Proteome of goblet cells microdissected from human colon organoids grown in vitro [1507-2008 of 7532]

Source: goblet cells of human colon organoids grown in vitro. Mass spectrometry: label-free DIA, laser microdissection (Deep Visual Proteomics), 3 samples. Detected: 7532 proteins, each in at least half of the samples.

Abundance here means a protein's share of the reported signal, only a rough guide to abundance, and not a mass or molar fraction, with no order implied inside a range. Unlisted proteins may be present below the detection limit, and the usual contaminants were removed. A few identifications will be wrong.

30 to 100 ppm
gene,name
ABHD10,"Palmitoyl-protein thioesterase ABHD10, mitochondrial"
ABHD12,Lysophosphatidylserine lipase ABHD12
ABI1,Abl interactor 1
ACACA,Acetyl-CoA carboxylase 1
ACBD3,Golgi resident protein GCP60
ACOT13,Acyl-coenzyme A thioesterase 13
ACSL4,Long-chain-fatty-acid--CoA ligase 4
ACTL6A,Actin-like protein 6A
ACY1,Aminoacylase-1
ADAM10,Disintegrin and metalloproteinase domain-containing protein 10
ADH1B,All-trans-retinol dehydrogenase [NAD(+)] ADH1B
ADK,Adenosine kinase
ADSL,Adenylosuccinate lyase
AGL,Glycogen debranching enzyme
AGMAT,"Guanidino acid hydrolase, mitochondrial"
AGRN,Agrin
AIMP2,Aminoacyl tRNA synthase complex-interacting multifunctional protein 2
AK9,Adenylate kinase 9
AKAP1,"A-kinase anchor protein 1, mitochondrial"
AKAP17A,A-kinase anchor protein 17A
AKR1B1,Aldo-keto reductase family 1 member B1
ALDH16A1,Aldehyde dehydrogenase family 16 member A1
ALDH4A1,"Delta-1-pyrroline-5-carboxylate dehydrogenase, mitochondrial"
ALPG,"Alkaline phosphatase, germ cell type"
ANP32E,Acidic leucine-rich nuclear phosphoprotein 32 family member E
ANXA1,Annexin A1
AP1S1,AP-1 complex subunit sigma-1A
AP2A2,AP-2 complex subunit alpha-2
AP3B1,AP-3 complex subunit beta-1
AP3D1,AP-3 complex subunit delta-1
AP3S1,AP-3 complex subunit sigma-1
APOE,Apolipoprotein E
ARFGEF1,Brefeldin A-inhibited guanine nucleotide-exchange protein 1
ARHGAP18,Rho GTPase-activating protein 18
ARHGAP8,Rho GTPase-activating protein 8
ARHGEF1,Rho guanine nucleotide exchange factor 1
ARHGEF2,Rho guanine nucleotide exchange factor 2
ARID3B,AT-rich interactive domain-containing protein 3B
ARL1,ADP-ribosylation factor-like protein 1
ARRB1,Beta-arrestin-1
ARSB,Arylsulfatase B
ATP6AP1,V-type proton ATPase subunit S1
ATP6V1E1,V-type proton ATPase subunit E 1
BAIAP2L1,BAR/IMD domain-containing adapter protein 2-like 1
BAX,Apoptosis regulator BAX
BAZ1B,Tyrosine-protein kinase BAZ1B
BCAS2,Pre-mRNA-splicing factor SPF27
BCL2L2,Bcl-2-like protein 2
BLTP2,Bridge-like lipid transfer protein family member 2
BPNT2,"Golgi-resident adenosine 3',5'-bisphosphate 3'-phosphatase"
BRK1,Protein BRICK1
CA12,Carbonic anhydrase 12
CAB39,Calcium-binding protein 39
CALML4,Calmodulin-like protein 4
CANT1,Soluble calcium-activated nucleotidase 1
CARHSP1,Calcium-regulated heat-stable protein 1
CARMIL1,F-actin-uncapping protein LRRC16A
CARS1,"Cysteine--tRNA ligase, cytoplasmic"
CASK,Peripheral plasma membrane protein CASK
CASP3,Caspase-3
CASP6,Caspase-6
CBX5,Chromobox protein homolog 5
CCDC124,Coiled-coil domain-containing protein 124
CCDC47,PAT complex subunit CCDC47
CCDC6,Coiled-coil domain-containing protein 6
CCDC7,Coiled-coil domain-containing protein 7
CCL24,C-C motif chemokine 24
CCS,Copper chaperone for superoxide dismutase
CD46,Membrane cofactor protein
CD63,CD63 antigen
CDK5RAP3,CDK5 regulatory subunit-associated protein 3
CDKN2AIP,CDKN2A-interacting protein
CEACAM7,Cell adhesion molecule CEACAM7
CELF1,CUGBP Elav-like family member 1
CEMIP2,Cell surface hyaluronidase CEMIP2
CGN,Cingulin
CHCHD4,Mitochondrial intermembrane space import and assembly protein 40
CHD4,Chromodomain-helicase-DNA-binding protein 4
CHERP,Calcium homeostasis endoplasmic reticulum protein
CHMP1B,Charged multivesicular body protein 1b
CHMP2B,Charged multivesicular body protein 2b
CLIC4,Chloride intracellular channel protein 4
CLIP2,CAP-Gly domain-containing linker protein 2
CLNS1A,Methylosome subunit pICln
CLUH,Clustered mitochondria protein homolog
CNOT1,CCR4-NOT transcription complex subunit 1
COG8,Conserved oligomeric Golgi complex subunit 8
COL17A1,Collagen alpha-1(XVII) chain
COL6A3,Collagen alpha-3(VI) chain
COPS3,COP9 signalosome complex subunit 3
COPS4,COP9 signalosome complex subunit 4
COPS6,COP9 signalosome complex subunit 6
COQ9,"Ubiquinone biosynthesis protein COQ9, mitochondrial"
CORO7,Coronin-7
COX7C,"Cytochrome c oxidase subunit 7C, mitochondrial"
CPD,Carboxypeptidase D
CPOX,"Oxygen-dependent coproporphyrinogen-III oxidase, mitochondrial"
CPSF1,Cleavage and polyadenylation specificity factor subunit 1
CPSF7,Cleavage and polyadenylation specificity factor subunit 7
CRYBG1,Beta/gamma crystallin domain-containing protein 1
CRYL1,Lambda-crystallin homolog
CSNK1A1,Casein kinase I isoform alpha
CSNK2A1,Casein kinase II subunit alpha
CSNK2B,Casein kinase II subunit beta
CSTF3,Cleavage stimulation factor subunit 3
CTBP2,C-terminal-binding protein 2
CTPS1,CTP synthase 1
CTSC,Dipeptidyl peptidase 1
CYRIB,CYFIP-related Rac1 interactor B
CYSTM1,Cysteine-rich and transmembrane domain-containing protein 1
DAAM2,Disheveled-associated activator of morphogenesis 2
DBN1,Drebrin
DBT,"Lipoamide acyltransferase component of branched-chain alpha-keto acid dehydrogenase complex, mitochondrial"
DCN,Decorin
DCPS,m7GpppX diphosphatase
DCTN3,Dynactin subunit 3
DCXR,L-xylulose reductase
DDI2,Protein DDI1 homolog 2
DDRGK1,DDRGK domain-containing protein 1
DDX19A,ATP-dependent RNA helicase DDX19A
DDX27,Probable ATP-dependent RNA helicase DDX27
DDX54,ATP-dependent RNA helicase DDX54
DECR2,"Peroxisomal 2,4-dienoyl-CoA reductase [(3E)-enoyl-CoA-producing]"
DERL1,Derlin-1
DHCR24,Delta(24)-sterol reductase
DHRS1,Dehydrogenase/reductase SDR family member 1
DIAPH1,Protein diaphanous homolog 1
DNAJB11,DnaJ homolog subfamily B member 11
DNAJC10,DnaJ homolog subfamily C member 10
DNAJC11,DnaJ homolog subfamily C member 11
DNAJC7,DnaJ homolog subfamily C member 7
DNPH1,5-hydroxymethyl-dUMP N-hydrolase
DPEP1,Dipeptidase 1
DPM1,Dolichol-phosphate mannosyltransferase subunit 1
DPP3,Dipeptidyl peptidase 3
DPY30,Protein dpy-30 homolog
DRG1,Developmentally-regulated GTP-binding protein 1
EBNA1BP2,Probable rRNA-processing protein EBP2
ECPAS,Proteasome adapter and scaffold protein ECM29
EEF1E1,Eukaryotic translation elongation factor 1 epsilon-1
EIF1,Eukaryotic translation initiation factor 1
EIF2B5,Translation initiation factor eIF2B subunit epsilon
EIPR1,EARP and GARP complex-interacting protein 1
ELOC,Elongin-C
EMC1,ER membrane protein complex subunit 1
EML2,Echinoderm microtubule-associated protein-like 2
EPHB3,Ephrin type-B receptor 3
EPS15L1,Epidermal growth factor receptor substrate 15-like 1
ERCC3,General transcription and DNA repair factor IIH helicase/translocase subunit XPB
ERLIN1,Erlin-1
ESYT2,Extended synaptotagmin-2
EVPL,Envoplakin
FADS2,Acyl-CoA 6-desaturase
FAM83H,Protein FAM83H
FBLIM1,Filamin-binding LIM protein 1
FBLL1,RNA 2'-O-methyltransferase FBLL1
FDX1,"Adrenodoxin, mitochondrial"
FDXR,"NADPH:adrenodoxin oxidoreductase, mitochondrial"
FIS1,Mitochondrial fission 1 protein
FKBP9,Peptidyl-prolyl cis-trans isomerase FKBP9
FLOT1,Flotillin-1
FLOT2,Flotillin-2
FN3KRP,Ketosamine-3-kinase
FTSJ3,pre-rRNA 2'-O-ribose RNA methyltransferase FTSJ3
FUT3,3-galactosyl-N-acetylglucosaminide 4-alpha-L-fucosyltransferase FUT3
FUT6,4-galactosyl-N-acetylglucosaminide 3-alpha-L-fucosyltransferase FUT6
GAK,Cyclin-G-associated kinase
GALNT1,Polypeptide N-acetylgalactosaminyltransferase 1
GALNT2,Polypeptide N-acetylgalactosaminyltransferase 2
GAR1,H/ACA ribonucleoprotein complex subunit 1
GATC,"Glutamyl-tRNA(Gln) amidotransferase subunit C, mitochondrial"
GCA,Grancalcin
GCDH,"Glutaryl-CoA dehydrogenase, mitochondrial"
GCG,Pro-glucagon
GFUS,GDP-L-fucose synthase
GGH,Gamma-glutamyl hydrolase
GIPC1,PDZ domain-containing protein GIPC1
GLS,"Glutaminase kidney isoform, mitochondrial"
GLUL,Glutamine synthetase
GMFB,Glia maturation factor beta
GNA11,Guanine nucleotide-binding protein subunit alpha-11
GNE,Bifunctional UDP-N-acetylglucosamine 2-epimerase/N-acetylmannosamine kinase
GNL1,Guanine nucleotide-binding protein-like 1
GNL3,Guanine nucleotide-binding protein-like 3
GOLM2,Protein GOLM2
GPRC5A,Retinoic acid-induced protein 3
GPS1,COP9 signalosome complex subunit 1
GRK2,Beta-adrenergic receptor kinase 1
GTF2I,General transcription factor II-I
GTPBP4,GTP-binding protein 4
GUSB,Beta-glucuronidase
H1-10,Histone H1.10
HACD3,Very-long-chain (3R)-3-hydroxyacyl-CoA dehydratase 3
HCCS,Holocytochrome c-type synthase
HCFC1,Host cell factor 1
HDHD3,Haloacid dehalogenase-like hydrolase domain-containing protein 3
HEBP1,Heme-binding protein 1
HEPH,Hephaestin
HGS,Hepatocyte growth factor-regulated tyrosine kinase substrate
HIBADH,"3-hydroxyisobutyrate dehydrogenase, mitochondrial"
HLA-C,"HLA class I histocompatibility antigen, C alpha chain"
HM13,Signal peptide peptidase
HPCAL1,Hippocalcin-like protein 1
HRG,Histidine-rich glycoprotein
HSD17B8,(3R)-3-hydroxyacyl-CoA dehydrogenase
HSPA4L,Heat shock 70 kDa protein 4L
HTATIP2,Protein HTATIP2
IDH3B,"Isocitrate dehydrogenase [NAD] subunit beta, mitochondrial"
IDH3G,"Isocitrate dehydrogenase [NAD] subunit gamma, mitochondrial"
IGF2BP3,Insulin-like growth factor 2 mRNA-binding protein 3
IGLL5,Immunoglobulin lambda-like polypeptide 5
IK,Protein Red
ILKAP,Integrin-linked kinase-associated serine/threonine phosphatase 2C
ILVBL,2-hydroxyacyl-CoA lyase 2
IPO9,Importin-9
ITGA2,Integrin alpha-2
ITGA3,Integrin alpha-3
ITPK1,Inositol-tetrakisphosphate 1-kinase
ITPR3,"Inositol 1,4,5-trisphosphate-gated calcium channel ITPR3"
JCHAIN,Immunoglobulin J chain
KIAA1217,Sickle tail protein homolog
KIAA2013,Uncharacterized protein KIAA2013
KLC4,Kinesin light chain 4
KLK1,Kallikrein-1
KYAT3,Kynurenine--oxoglutarate transaminase 3
LAMA4,Laminin subunit alpha-4
LAMP1,Lysosome-associated membrane glycoprotein 1
LAMTOR1,Ragulator complex protein LAMTOR1
LNPK,Endoplasmic reticulum junction formation protein lunapark
LRP1,Prolow-density lipoprotein receptor-related protein 1
LSM2,U6 snRNA-associated Sm-like protein LSm2
LSM4,U6 snRNA-associated Sm-like protein LSm4
LSM7,U6 snRNA-associated Sm-like protein LSm7
LUC7L3,Luc7-like protein 3
MAN1A1,"Mannosyl-oligosaccharide 1,2-alpha-mannosidase IA"
MANF,Mesencephalic astrocyte-derived neurotrophic factor
MAP2K1,Dual specificity mitogen-activated protein kinase kinase 1
MBOAT7,Membrane-bound acylglycerophosphatidylinositol O-acyltransferase MBOAT7
MCCC1,"Methylcrotonoyl-CoA carboxylase subunit alpha, mitochondrial"
MCTS1,Malignant T-cell-amplified sequence 1
METAP1,Methionine aminopeptidase 1
MFAP1,Microfibrillar-associated protein 1
MIA3,Transport and Golgi organization protein 1 homolog
MINK1,Misshapen-like kinase 1
MISP3,Uncharacterized protein MISP3
MIX23,Protein MIX23
MKI67,Proliferation marker protein Ki-67
MPZL1,Myelin protein zero-like protein 1
MRPL19,Large ribosomal subunit protein bL19m
MRPL20,Large ribosomal subunit protein bL20m
MRPL22,Large ribosomal subunit protein uL22m
MRPL24,Large ribosomal subunit protein uL24m
MRPL40,Large ribosomal subunit protein mL40
MRPL41,Large ribosomal subunit protein mL41
MRPL47,Large ribosomal subunit protein uL29m
MRPL49,Large ribosomal subunit protein mL49
MRPL58,Large ribosomal subunit protein mL62
MRPS10,Small ribosomal subunit protein uS10m
MRPS16,Small ribosomal subunit protein bS16m
MRPS18A,Large ribosomal subunit protein mL66
MRPS22,Small ribosomal subunit protein mS22
MRPS23,Small ribosomal subunit protein mS23
MRPS24,Small ribosomal subunit protein uS3m
MRPS26,Small ribosomal subunit protein mS26
MRPS28,Small ribosomal subunit protein bS1m
MRPS31,Small ribosomal subunit protein mS31
MRPS6,Small ribosomal subunit protein bS6m
MRTO4,mRNA turnover protein 4 homolog
MSH2,DNA mismatch repair protein Msh2
MSH6,DNA mismatch repair protein Msh6
MSI2,RNA-binding protein Musashi homolog 2
MSMO1,Methylsterol monooxygenase 1
MTAP,S-methyl-5'-thioadenosine phosphorylase
MTHFD1L,"Monofunctional C1-tetrahydrofolate synthase, mitochondrial"
MTHFD2,"Bifunctional methylenetetrahydrofolate dehydrogenase/cyclohydrolase, mitochondrial"
MTREX,Exosome RNA helicase MTR4
MUC5B,Mucin-5B
MUCL1,Mucin-like protein 1
MVK,Mevalonate kinase
MX1,Interferon-induced GTP-binding protein Mx1
MYBBP1A,Myb-binding protein 1A
MYCBP,c-Myc-binding protein
MYH11,Myosin-11
MYO18A,Unconventional myosin-XVIIIa
MYO1A,Unconventional myosin-Ia
MYO1E,Unconventional myosin-Ie
MYO5B,Unconventional myosin-Vb
MYO7B,Unconventional myosin-VIIb
NAA10,N-alpha-acetyltransferase 10
NAGK,N-acetyl-D-glucosamine kinase
NAPA,Alpha-soluble NSF attachment protein
NAPG,Gamma-soluble NSF attachment protein
NAXE,NAD(P)H-hydrate epimerase
NCAM1,Neural cell adhesion molecule 1
NCBP2,Nuclear cap-binding protein subunit 2
NCKAP1,Nck-associated protein 1
NDUFAF2,NADH dehydrogenase [ubiquinone] 1 alpha subcomplex assembly factor 2
NDUFB1,NADH dehydrogenase [ubiquinone] 1 beta subcomplex subunit 1
NDUFB2,"NADH dehydrogenase [ubiquinone] 1 beta subcomplex subunit 2, mitochondrial"
NDUFB5,"NADH dehydrogenase [ubiquinone] 1 beta subcomplex subunit 5, mitochondrial"
NDUFS4,"NADH dehydrogenase [ubiquinone] iron-sulfur protein 4, mitochondrial"
NDUFS7,"NADH dehydrogenase [ubiquinone] iron-sulfur protein 7, mitochondrial"
NHSL3,NHS-like protein 3
NIT1,Deaminated glutathione amidase
NMT1,Glycylpeptide N-tetradecanoyltransferase 1
NOB1,RNA-binding protein NOB1
NPTN,Neuroplastin
NSFL1C,NSFL1 cofactor p47
NSUN2,RNA cytosine C(5)-methyltransferase NSUN2
NT5DC1,5'-nucleotidase domain-containing protein 1
NUCB2,Nucleobindin-2
NUMB,Protein numb homolog
NUP107,Nuclear pore complex protein Nup107
NUP155,Nuclear pore complex protein Nup155
NUP160,Nuclear pore complex protein Nup160
NUP214,Nuclear pore complex protein Nup214
NUP50,Nuclear pore complex protein Nup50
NUP62,Nuclear pore glycoprotein p62
NUP98,Nuclear pore complex protein Nup98-Nup96
OGN,Mimecan
OPA1,"Dynamin-like GTPase OPA1, mitochondrial"
OXA1L,Mitochondrial inner membrane protein OXA1L
OXCT1,"Succinyl-CoA:3-ketoacid coenzyme A transferase 1, mitochondrial"
OXSR1,Serine/threonine-protein kinase OSR1
PADI2,Protein-arginine deiminase type-2
PCNP,PEST proteolytic signal-containing nuclear protein
PCNX4,Pecanex-like protein 4
PCYT1A,Choline-phosphate cytidylyltransferase A
PCYT2,Ethanolamine-phosphate cytidylyltransferase
PDE12,"2',5'-phosphodiesterase 12"
PDHX,"Pyruvate dehydrogenase protein X component, mitochondrial"
PDK3,"[Pyruvate dehydrogenase (acetyl-transferring)] kinase isozyme 3, mitochondrial"
PEF1,Peflin
PFAS,Phosphoribosylformylglycinamidine synthase
PFDN1,Prefoldin subunit 1
PFDN5,Prefoldin subunit 5
PFKM,"ATP-dependent 6-phosphofructokinase, muscle type"
PFN2,Profilin-2
PGLS,6-phosphogluconolactonase
PGM3,Phosphoacetylglucosamine mutase
PGRMC2,Membrane-associated progesterone receptor component 2
PHF5A,PHD finger-like domain-containing protein 5A
PIN1,Peptidyl-prolyl cis-trans isomerase NIMA-interacting 1
PITPNB,Phosphatidylinositol transfer protein beta isoform
PLAA,Phospholipase A-2-activating protein
PLEKHA6,Pleckstrin homology domain-containing family A member 6
PLGRKT,Plasminogen receptor (KT)
PLIN3,Perilipin-3
PLOD1,"Procollagen-lysine,2-oxoglutarate 5-dioxygenase 1"
PLOD2,"Procollagen-lysine,2-oxoglutarate 5-dioxygenase 2"
PLOD3,Multifunctional procollagen lysine hydroxylase and glycosyltransferase LH3
PLPP2,Phospholipid phosphatase 2
PMPCA,Mitochondrial-processing peptidase subunit alpha
POLR1C,DNA-directed RNA polymerases I and III subunit RPAC1
POLR1D,DNA-directed RNA polymerases I and III subunit RPAC2
POLR2B,DNA-directed RNA polymerase II subunit RPB2
PON1,Serum paraoxonase/arylesterase 1
PPCS,Phosphopantothenate--cysteine ligase
PPIE,Peptidyl-prolyl cis-trans isomerase E
PPIH,Peptidyl-prolyl cis-trans isomerase H
PPME1,Protein phosphatase methylesterase 1
PPP1CC,Serine/threonine-protein phosphatase PP1-gamma catalytic subunit
PPP1R12A,Protein phosphatase 1 regulatory subunit 12A
PQBP1,Polyglutamine-binding protein 1
PREB,Guanine nucleotide-exchange factor SEC12
PRP4K,Serine/threonine-protein kinase PRP4 homolog
PSIP1,PC4 and SFRS1-interacting protein
PSMB3,Proteasome subunit beta type-3
PSMG1,Proteasome assembly chaperone 1
PTCD3,Small ribosomal subunit protein mS39
PTMS,Parathymosin
PTPN11,Tyrosine-protein phosphatase non-receptor type 11
PTPN23,Tyrosine-protein phosphatase non-receptor type 23
PTPRF,Receptor-type tyrosine-protein phosphatase F
PTPRK,Receptor-type tyrosine-protein phosphatase kappa
PYCARD,Apoptosis-associated speck-like protein containing a CARD
PYCR2,Pyrroline-5-carboxylate reductase 2
RAB18,Ras-related protein Rab-18
RAB1B,Ras-related protein Rab-1B
RAB22A,Ras-related protein Rab-22A
RAB35,Ras-related protein Rab-35
RAB3GAP2,Rab3 GTPase-activating protein non-catalytic subunit
RAB5A,Ras-related protein Rab-5A
RABGGTA,Geranylgeranyl transferase type-2 subunit alpha
RAD21,Double-strand-break repair protein rad21 homolog
RAD23A,UV excision repair protein RAD23 homolog A
RAD50,DNA repair protein RAD50
RAE1,mRNA export factor RAE1
RALB,Ras-related protein Ral-B
RANBP3,Ran-binding protein 3
RAVER1,Ribonucleoprotein PTB-binding 1
RBM10,RNA-binding protein 10
RBM12,RNA-binding protein 12
RBM28,RNA-binding protein 28
RBM47,RNA-binding protein 47
RCN2,Reticulocalbin-2
RETSAT,"All-trans-retinol 13,14-reductase"
RHOG,Rho-related GTP-binding protein RhoG
RHOT2,Mitochondrial Rho GTPase 2
RPA1,Replication protein A 70 kDa DNA-binding subunit
RPA2,Replication protein A 32 kDa subunit
RPE,Ribulose-phosphate 3-epimerase
RPL36A,Large ribosomal subunit protein eL42
RPS6KA3,Ribosomal protein S6 kinase alpha-3
RRP9,U3 small nucleolar RNA-interacting protein 2
RSU1,Ras suppressor protein 1
RTN3,Reticulon-3
SACM1L,Phosphatidylinositol-3-phosphatase SAC1
SAE1,SUMO-activating enzyme subunit 1
SARG,Specifically androgen-regulated gene protein
SART3,"Spliceosome associated factor 3, U4/U6 recycling protein"
SBF1,Myotubularin-related protein 5
SC5D,Lathosterol oxidase
SCAMP1,Secretory carrier-associated membrane protein 1
SCARB1,Scavenger receptor class B member 1
SCCPDH,Saccharopine dehydrogenase-like oxidoreductase
SEC23B,Protein transport protein Sec23B
SEC24A,Protein transport protein Sec24A
SF3A2,Splicing factor 3A subunit 2
SH3GLB2,Endophilin-B2
SHROOM3,Protein Shroom3
SHTN1,Shootin-1
SLC1A5,Neutral amino acid transporter B(0)
SLC25A10,Mitochondrial dicarboxylate carrier
SLC30A1,Proton-coupled zinc antiporter SLC30A1
SMARCB1,SWI/SNF-related matrix-associated actin-dependent regulator of chromatin subfamily B member 1
SMARCC2,SWI/SNF complex subunit SMARCC2
SMC3,Structural maintenance of chromosomes protein 3
SNAP23,Synaptosomal-associated protein 23
SNX27,Sorting nexin-27
SNX3,Sorting nexin-3
SNX6,Sorting nexin-6
SPAG9,C-Jun-amino-terminal kinase-interacting protein 4
SPINT2,Kunitz-type protease inhibitor 2
SPTLC1,Serine palmitoyltransferase 1
SRM,Spermidine synthase
SRPRB,Signal recognition particle receptor subunit beta
SRRM1,Serine/arginine repetitive matrix protein 1
STIM1,Stromal interaction molecule 1
STUB1,E3 ubiquitin-protein ligase CHIP
STX4,Syntaxin-4
STXBP2,Syntaxin-binding protein 2
SYPL1,Synaptophysin-like protein 1
TARS2,"Threonine--tRNA ligase, mitochondrial"
TAX1BP3,Tax1-binding protein 3
TBC1D15,TBC1 domain family member 15
TBC1D4,TBC1 domain family member 4
TBCC,Tubulin-specific chaperone C
TBCD,Tubulin-specific chaperone D
TBRG4,FAST kinase domain-containing protein 4
TCEA1,Transcription elongation factor A protein 1
TCOF1,Treacle protein
TIA1,Cytotoxic granule associated RNA binding protein TIA1
TIMM13,Mitochondrial import inner membrane translocase subunit Tim13
TJP3,Tight junction protein ZO-3
TMCO1,Calcium load-activated calcium channel
TMEM11,"Transmembrane protein 11, mitochondrial"
TMEM43,Transmembrane protein 43
TMT1B,Thiol S-methyltransferase TMT1B
TNPO3,Transportin-3
TOMM22,Mitochondrial import receptor subunit TOM22 homolog
TOMM34,Mitochondrial import receptor subunit TOM34
TOP2B,DNA topoisomerase 2-beta
TOR1AIP1,Torsin-1A-interacting protein 1
TP53I3,Quinone oxidoreductase PIG3
TPD52L2,Tumor protein D54
TPT1,Translationally-controlled tumor protein
TSFM,"Elongation factor Ts, mitochondrial"
TSN,Translin
TSPAN13/TSPAN31,Tetraspanin-13
TSPAN3,Tetraspanin-3
TTC1,Tetratricopeptide repeat protein 1
TTC13,Tetratricopeptide repeat protein 13
TUBB2A,Tubulin beta-2A chain
TUT7,Terminal uridylyltransferase 7
TXLNA,Alpha-taxilin
UBA2,SUMO-activating enzyme subunit 2
UBAP2L,Ubiquitin-associated protein 2-like
UBE2L3,Ubiquitin-conjugating enzyme E2 L3
UBE2O,(E3-independent) E2 ubiquitin-conjugating enzyme
UBTF,Nucleolar transcription factor 1
UCHL1,Ubiquitin carboxyl-terminal hydrolase isozyme L1
UFC1,Ubiquitin-fold modifier-conjugating enzyme 1
UFD1,Ubiquitin recognition factor in ER-associated degradation protein 1
UGT8,2-hydroxyacylsphingosine 1-beta-galactosyltransferase
UMPS,Uridine 5'-monophosphate synthase
UNC80,Protein unc-80 homolog
UROD,Uroporphyrinogen decarboxylase
USP10,Ubiquitin carboxyl-terminal hydrolase 10
USP39,Ubiquitin carboxyl-terminal hydrolase 39
USP9X,Ubiquitin carboxyl-terminal hydrolase 9X
VAMP8,Vesicle-associated membrane protein 8
VPS25,Vacuolar protein-sorting-associated protein 25
VPS36,Vacuolar protein-sorting-associated protein 36
WARS1,"Tryptophan--tRNA ligase, cytoplasmic"
WBP11,WW domain-binding protein 11
WDR43,WD repeat-containing protein 43
YES1,Tyrosine-protein kinase Yes
YKT6,Synaptobrevin homolog YKT6
ZC3H11A,Zinc finger CCCH domain-containing protein 11A
ZC3H15,Zinc finger CCCH domain-containing protein 15
ZNF326,DBIRD complex subunit ZNF326